Title: Oryctolagus cuniculus Proton-translocating NAD(P)(+) transhydrogenase (NNT)

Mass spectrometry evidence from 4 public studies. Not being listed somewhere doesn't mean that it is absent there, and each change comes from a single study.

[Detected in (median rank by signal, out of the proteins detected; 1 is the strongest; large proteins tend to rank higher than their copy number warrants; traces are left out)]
- heart left ventricle; #32 of 4300 (1 study)
- liver; #110 of 800 (3 studies, 100 to 450)
- liver (Oryctolagus cuniculus with Rabbit haemorrhagic disease virus); #300 of 1200 (1 study)